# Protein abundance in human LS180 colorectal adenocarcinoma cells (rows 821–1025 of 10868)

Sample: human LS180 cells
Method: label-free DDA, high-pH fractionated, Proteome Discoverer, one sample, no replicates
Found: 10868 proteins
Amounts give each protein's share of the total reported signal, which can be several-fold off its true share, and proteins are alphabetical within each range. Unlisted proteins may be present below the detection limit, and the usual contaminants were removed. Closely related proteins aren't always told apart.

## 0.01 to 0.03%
ABCE1 [P61221]
ABHD14B [Q96IU4]
ACAA1 [P09110]
AFG3L2 [Q9Y4W6]
AIMP2 [Q13155]
AK1 [P00568]
AK3 [Q9UIJ7]
AKAP9 [Q99996]
AKR1B10 [O60218]
ALDH1L1 [O75891]
ALDH7A1 [P49419]
ALDH9A1 [P49189]
AP1B1 [Q10567]
AP1S2 [P56377]
AP2B1 [P63010]
AP2M1 [Q96CW1]
AP3B1 [O00203]
AP3M1 [Q9Y2T2]
ARPC1A [Q92747]
ARPC1B [O15143]
ASNS [P08243]
ATL3 [Q6DD88]
ATP5MG [O75964]
ATP5PD [O75947]
BAG2 [O95816]
BAZ1B [Q9UIG0]
BIRC6 [Q9NR09]
BMS1 [Q14692]
BPNT1 [O95861]
BUD23 [O43709]
CAST [P20810]
CBX3 [Q13185]
CCAR1 [Q8IX12]
CCDC47 [Q96A33]
CD9 [P21926]
CDC42BPB [Q9Y5S2]
CDK1 [P06493]
CEACAM5 [P06731]
CHCHD3 [Q9NX63]
CLIC4 [Q9Y696]
CMBL [Q96DG6]
CNBP [P62633]
CNPY2 [Q9Y2B0]
COPS2 [P61201]
CPNE1 [Q99829]
CPSF2 [Q9P2I0]
CPSF6 [Q16630]
CSDE1 [O75534]
CTSB [P07858]
CUL3 [Q13618]
DAZAP1 [Q96EP5]
DDT [P30046]
DDX23 [Q9BUQ8]
DENND4C [Q5VZ89]
DKC1 [O60832]
DLAT [P10515]
DNAJA1 [P31689]
DNAJA2 [O60884]
DNAJB11 [Q9UBS4]
DNAJC7 [Q99615]
DNAJC8 [O75937]
DNPEP [Q9ULA0]
DOCK7 [Q96N67]
DTYMK [P23919]
EBNA1BP2 [Q99848]
EIF3J [O75822]
EIF3M [Q7L2H7]
EIF4A2 [Q14240]
EIF4E [P06730]
ELOC [Q15369]
EPS8L2 [Q9H6S3]
EPS8L3 [Q8TE67]
ERH [P84090]
ERP44 [Q9BS26]
ETF1 [P62495]
FAM98B [Q52LJ0]
FARSA [Q9Y285]
FDXR [P22570]
FHL2 [Q14192]
FSCN1 [Q16658]
FUBP3 [Q96I24]
GAPVD1 [Q14C86]
GCLC [P48506]
GFM1 [Q96RP9]
GFUS [Q13630]
GGH [Q92820]
GLG1 [Q92896]
GLS [O94925]
GNL3 [Q9BVP2]
GNPNAT1 [Q96EK6]
GOLGA4 [Q13439]
GRPEL1 [Q9HAV7]
H1-10 [Q92522]
H2AZ2 [Q71UI9]
HAT1 [O14929]
HEATR1 [Q9H583]
HK1 [P19367]
HSDL2 [Q6YN16]
IDH3A [P50213]
IGF2BP3 [O00425]
INF2 [Q27J81]
IPO4 [Q8TEX9]
IPO7 [O95373]
ITPA [Q9BY32]
ITPR2 [Q14571]
LARP1 [Q6PKG0]
LMAN1 [P49257]
LYAR [Q9NX58]
MAPRE1 [Q15691]
MAT2B [Q9NZL9]
MME [P08473]
MOV10 [Q9HCE1]
MRPL12 [P52815]
MTHFD1L [Q6UB35]
MYG1 [Q9HB07]
MYO5B [Q9ULV0]
MYORG [Q6NSJ0]
NAA15 [Q9BXJ9]
NAP1L4 [Q99733]
NCLN [Q969V3]
NDUFA10 [O95299]
NIBAN2 [Q96TA1]
NIPSNAP1 [Q9BPW8]
NIPSNAP2 [O75323]
NIT2 [Q9NQR4]
NOLC1 [Q14978]
NUDT21 [O43809]
NUP133 [Q8WUM0]
NUP153 [P49790]
NUP214 [P35658]
OTUB1 [Q96FW1]
PACSIN2 [Q9UNF0]
PAPSS1 [O43252]
PAPSS2 [O95340]
PDCD4 [Q53EL6]
PDS5A [Q29RF7]
PDXDC1 [Q6P996]
PFKP [Q01813]
PGAM5 [Q96HS1]
PLAA [Q9Y263]
PLRG1 [O43660]
PNN [Q9H307]
PNPT1 [Q8TCS8]
POLR2B [P30876]
PPA2 [Q9H2U2]
PPID [Q08752]
PRPF40A [O75400]
PSMA2 [P25787]
PSMB2 [P49721]
PSMD5 [Q16401]
PSMD7 [P51665]
PSME3 [P61289]
PUM3 [Q15397]
RBM12 [Q9NTZ6]
RBM39 [Q14498]
RHOA [P61586]
RO60 [P10155]
RPS28 [P62857]
RTRAF [Q9Y224]
SART1 [O43290]
SCRIB [Q14160]
SEC23A [Q15436]
SEC24C [P53992]
SEPTIN7 [Q16181]
SHTN1 [A0MZ66]
SLC25A1 [P53007]
SMCHD1 [A6NHR9]
SNRNP40 [Q96DI7]
SNU13 [P55769]
SNX2 [O60749]
SPR [P35270]
SRI [P30626]
SRP68 [Q9UHB9]
SSRP1 [Q08945]
STAT3 [P40763]
STAU1 [O95793]
STT3A [P46977]
STT3B [Q8TCJ2]
SUPT16H [Q9Y5B9]
SUPT5H [O00267]
TACC2 [O95359]
TBL3 [Q12788]
THOP1 [P52888]
TJP2 [Q9UDY2]
TMED10 [P49755]
TNKS1BP1 [Q9C0C2]
TNS4 [Q8IZW8]
TOMM40 [O96008]
TPD52L2 [O43399]
TPP1 [O14773]
TPT1 [P13693]
TSFM [P43897]
TSN [Q15631]
TWF1 [Q12792]
TXNDC17 [Q9BRA2]
UBAP2L [Q14157]
UBE2L3 [P68036]
UBTF [P17480]
UFL1 [O94874]
VASP [P50552]
VWA8 [A3KMH1]
WDR36 [Q8NI36]
ZC3HAV1 [Q7Z2W4]
ZFR [Q96KR1]
ZNF638 [Q14966]